**Glycylpeptide N-tetradecanoyltransferase (nmt1), Xenopus tropicalis**

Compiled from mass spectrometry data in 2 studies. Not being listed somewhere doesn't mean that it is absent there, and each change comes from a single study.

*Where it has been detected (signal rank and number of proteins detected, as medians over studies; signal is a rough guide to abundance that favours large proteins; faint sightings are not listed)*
• stratum corneum: #98 of 290 (1 study)
• toe tip with claw: #1300 of 2100 (1 study)
• toe tip: #1400 of 2300 (1 study)